Colon proteome of rats with TNBS-induced colitis compared with healthy rats

Colitis was induced in rats with intrarectal 2,4,6-trinitrobenzene sulfonic acid (TNBS), a hapten that modifies colonic proteins and provokes an immune-mediated inflammation used as a model of inflammatory bowel disease. Whole colon from colitic rats was compared with colon from untreated rats by label-free mass spectrometry.

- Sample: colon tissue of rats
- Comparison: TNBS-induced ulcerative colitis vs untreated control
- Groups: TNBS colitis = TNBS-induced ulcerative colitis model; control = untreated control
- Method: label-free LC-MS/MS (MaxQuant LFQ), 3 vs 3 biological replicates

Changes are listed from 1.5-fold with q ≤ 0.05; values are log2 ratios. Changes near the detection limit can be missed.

Of 1745 proteins tested, 37 were higher and 75 lower in “TNBS colitis” than in “control”.

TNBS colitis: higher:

| gene name | protein id | protein name | log2 fold change |
| --- | --- | --- | --- |
| Rnase3 | P70709 | Eosinophil cationic protein | +3.0 |
| Itln1 | E9PT30 | Intelectin 1 | +2.8 |
| Pigr | P15083 | Polymeric immunoglobulin receptor | +2.0 |
| Kng1 | P08932 | T-kininogen 2 | +1.7 |
| Lgmn | Q9R0J8 | Legumain | +1.6 |
| Gm2a | Q6IN37 | GM2 ganglioside activator | +1.5 |
| S100a13 | D3ZTB5 | S100 calcium-binding protein A13 | +1.4 |
| LOC103690070 | G3V9K3 | Coxsackie virus and adenovirus receptor-like 1 | +1.3 |
| Map1 | P01048 | T-kininogen 1 | +1.2 |
| Fdps | P05369 | Farnesyl pyrophosphate synthase | +1.1 |
| Scarb2 | P27615 | Lysosome membrane protein 2 | +1.1 |
| Psap | P10960 | Prosaposin | +1.1 |
| Ctsz | Q9R1T3 | Cathepsin Z | +1.1 |
| Tnc | A0A0G2K1L0 | Tenascin C | +1.0 |
| Ighm | F1LPR6 | Immunoglobulin heavy constant mu | +1.0 |
| Pycard | G3V8L1 | PYD and CARD domain-containing | +1.0 |
| Lpo | D4A400 | Lactoperoxidase | +1.0 |
| Gne | O35826 | Bifunctional UDP-N-acetylglucosamine 2-epimerase/N-acetylmannosamine kinase | +0.9 |
| Nme2 | P19804 | Nucleoside diphosphate kinase B | +0.9 |
| Tpd52 | A0A0G2K865 | Tumor protein D52 | +0.9 |
| Sparc | P16975 | SPARC | +0.9 |
| Pdia6 | Q63081 | Protein disulfide-isomerase A6 | +0.8 |
| Ndufa11 | Q80W89 | NADH dehydrogenase [ubiquinone] 1 alpha subcomplex subunit 11 | +0.8 |
| Gale | P18645 | UDP-glucose 4-epimerase | +0.8 |
| Fbln1 | D3ZQ25 | Fibulin-1 | +0.8 |
| Eef1b2 | A6IPG1 | Elongation factor 1-beta | +0.8 |
| Calr | P18418 | Calreticulin | +0.8 |
| Npc2 | F7FJQ3 | Epididymal secretory protein E1 | +0.7 |
| Stat3 | P52631 | Signal transducer and activator of transcription 3 | +0.7 |
| Dnajb11 | Q6TUG0 | DnaJ homolog subfamily B member 11 | +0.7 |
| Nucb1 | Q63083 | Nucleobindin-1 | +0.7 |
| Cryab | P23928 | Alpha-crystallin B chain | +0.7 |
| Pdia3 | P11598 | Protein disulfide-isomerase A3 | +0.7 |
| Fam120a | D4AB03 | Family with sequence similarity 120A | +0.7 |
| Casp7 | O88550 | Caspase 7, isoform CRA_c | +0.7 |
| Glrx | Q9ESH6 | Glutaredoxin-1 | +0.6 |
| Erap1 | Q9JJ22 | Endoplasmic reticulum aminopeptidase 1 | +0.6 |

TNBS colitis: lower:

| gene | accession | protein | log2 fold change |
| --- | --- | --- | --- |
| H1-5 | D3ZBN0 | Histone H1.5 | -4.5 |
| Igg-2a | P20760 | Ig gamma-2A chain C region | -2.5 |
| Hist1h2bl | Q00715 | Histone H2B type 1 | -2.3 |
| Rpl10 | Q6PDV7 | Large ribosomal subunit protein uL16 | -1.8 |
| Col14a1 | D3ZZT9 | Collagen type XIV alpha 1 chain | -1.7 |
| Eno3 | P15429 | Beta-enolase | -1.7 |
| Gpx3 | P23764 | Glutathione peroxidase 3 | -1.7 |
| Art3 | Q6AYJ9 | NAD(P)(+)--arginine ADP-ribosyltransferase | -1.6 |
| F13a1 | O08619 | Coagulation factor XIII A chain | -1.5 |
| Gnao1 | P59215 | Guanine nucleotide-binding protein G(o) subunit alpha | -1.4 |
| Ogn | D3ZVB7 | Mimecan | -1.4 |
| Akr1c15 | D3ZF77 | Aldo-keto reductase family 1 member C15 | -1.4 |
| Aspn | Q5XIH1 | Asporin | -1.3 |
| Cmahp | F1LNX8 | Cytidine monophospho-N-acetylneuraminic acid hydroxylase, pseudogene | -1.3 |
| Dpt | B2RZ77 | Dermatopontin | -1.2 |
| Dmd | P11530 | Dystrophin | -1.2 |
| Dcn | Q01129 | Decorin | -1.2 |
| Hba1 | P01946 | Hemoglobin subunit alpha-1/2 | -1.2 |
| Tppp3 | Q5PPN5 | Tubulin polymerization-promoting protein family member 3 | -1.2 |
| P11517 | P11517 | Hemoglobin subunit beta-2 | -1.2 |
| Ugt1a6 | Q6T5E9 | UDP-glucuronosyltransferase | -1.1 |
| Fbn1 | G3V9M6 | Fibrillin 1 | -1.1 |
| Calb2 | P47728 | Calretinin | -1.1 |
| Lum | P51886 | Lumican | -1.1 |
| Banf1 | Q9R1T1 | Barrier-to-autointegration factor | -1.1 |
| Aoc3 | O08590 | Amine oxidase [copper-containing] 3 | -1.0 |
| Gapdh | P04797 | Glyceraldehyde-3-phosphate dehydrogenase | -1.0 |
| Crip2 | P36201 | Cysteine-rich protein 2 | -1.0 |
| Adh1 | P06757 | Alcohol dehydrogenase 1 | -1.0 |
| Prelp | Q9EQP5 | Prolargin | -1.0 |
| Dpp4 | P14740 | Dipeptidyl peptidase 4 | -1.0 |
| Col6a5 | A0A0G2JTX7 | Collagen type VI alpha 5 chain | -1.0 |
| Nnt | Q5BJZ3 | Proton-translocating NAD(P)(+) transhydrogenase | -0.9 |
| Cap2 | P52481 | Adenylyl cyclase-associated protein 2 | -0.9 |
| Hmgcs2 | P22791 | Hydroxymethylglutaryl-CoA synthase, mitochondrial | -0.9 |
| Lamb2 | P15800 | Laminin subunit beta-2 | -0.9 |
| Cav1 | P41350 | Caveolin-1 | -0.9 |
| Atp2b4 | Q64542 | Plasma membrane calcium-transporting ATPase 4 | -0.9 |
| Cacna2d1 | P54290 | Voltage-dependent calcium channel subunit alpha-2/delta-1 | -0.9 |
| Pygl | P09811 | Glycogen phosphorylase, liver form | -0.8 |
| Cavin1 | G3V8L9 | Caveolae-associated protein 1 | -0.8 |
| Eml1 | Q4V8C3 | Echinoderm microtubule-associated protein-like 1 | -0.8 |
| Tns1 | F1LN42 | Tensin 1 | -0.8 |
| Bcat2 | O35854 | Branched-chain-amino-acid aminotransferase, mitochondrial | -0.8 |
| Hspa2 | P14659 | Heat shock-related 70 kDa protein 2 | -0.8 |
| Aldh7a1 | Q64057 | Alpha-aminoadipic semialdehyde dehydrogenase | -0.8 |
| Myh11 | E9PTU4 | Myosin-11 | -0.8 |
| Myl9 | Q64122 | Myosin regulatory light polypeptide 9 | -0.7 |
| Tagln | P31232 | Transgelin | -0.7 |
| Acsf2 | Q499N5 | Medium-chain acyl-CoA ligase ACSF2, mitochondrial | -0.7 |
| Cd81 | Q62745 | CD81 antigen | -0.7 |
| Ehd2 | Q4V8H8 | EH domain-containing protein 2 | -0.7 |
| Ilk | Q99J82 | Scaffold protein ILK | -0.7 |
| Hibadh | P29266 | 3-hydroxyisobutyrate dehydrogenase, mitochondrial | -0.7 |
| Ak1 | P39069 | Adenylate kinase isoenzyme 1 | -0.7 |
| Rras | D3Z8L7 | Ras-related protein R-Ras | -0.7 |
| Slmap | P0C219 | Sarcolemmal membrane-associated protein | -0.7 |
| Mylk | A0A0G2K0Q7 | Myosin light chain kinase, smooth muscle | -0.7 |
| Ppp1r12c | A0A0G2K4R1 | Protein phosphatase 1 regulatory subunit | -0.7 |
| Fermt2 | Q5XI19 | Fermitin family homolog 2 (Drosophila) | -0.7 |
| Myo1c | Q63355 | Unconventional myosin-Ic | -0.7 |
| Sec11a | P42667 | Signal peptidase complex catalytic subunit SEC11A | -0.7 |
| Cavin2 | Q66H98 | Caveolae-associated protein 2 | -0.6 |
| Pgm5 | D3ZVR9 | Phosphoglucomutase-like protein 5 | -0.6 |
| Sorbs2 | O35413 | Sorbin and SH3 domain-containing protein 2 | -0.6 |
| Aldh6a1 | Q02253 | Methylmalonate-semialdehyde/malonate-semialdehyde dehydrogenase [acylating], mitochondrial | -0.6 |
| Dusp3 | A0A0G2K3I9 | Dual specificity protein phosphatase | -0.6 |
| Gnaq | P82471 | Guanine nucleotide-binding protein G(q) subunit alpha | -0.6 |
| Hadh | Q9WVK7 | Hydroxyacyl-coenzyme A dehydrogenase, mitochondrial | -0.6 |
| Cox6c2 | P11951 | Cytochrome c oxidase subunit 6C-2 | -0.6 |
| Atp2b1 | P11505 | Plasma membrane calcium-transporting ATPase 1 | -0.6 |
| Rala | P63322 | Ras-related protein Ral-A | -0.6 |
| Anxa6 | P48037 | Annexin A6 | -0.6 |
| Flna | C0JPT7 | Filamin A | -0.6 |
| Tgfbi | D4A8G5 | Transforming growth factor-beta-induced protein ig-h3 | -0.6 |

Inflamed colon shows more eosinophil cationic protein, intelectin-1, the polymeric immunoglobulin receptor and lysosomal proteins such as legumain, prosaposin, cathepsin Z and Scarb2, together with ER chaperones and tenascin C, pointing to immune infiltration and tissue remodelling. Lower levels of smooth-muscle and extracellular-matrix proteins (myosin-11, decorin, lumican, asporin, dermatopontin) likely reflect a shift in tissue composition toward inflamed mucosa. Hemoglobins are also lower, so part of the change may come from differing blood content, and the large drop in several histones is unusual.